LOC101823805 Translational activator of cytochrome c oxidase 1 isoform X2, Mesocricetus auratus

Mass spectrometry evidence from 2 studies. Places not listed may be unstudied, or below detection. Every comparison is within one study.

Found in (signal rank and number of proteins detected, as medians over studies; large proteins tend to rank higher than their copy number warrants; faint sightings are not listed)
inferior colliculus | rank 2700 of 5000 (1 study)
BHK-21 cells | rank 3400 of 7000 (1 study)

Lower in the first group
4 °C cold exposure vs 37 °C [hamster BHK-21 fibroblast cells]: 1.3-fold (n=4)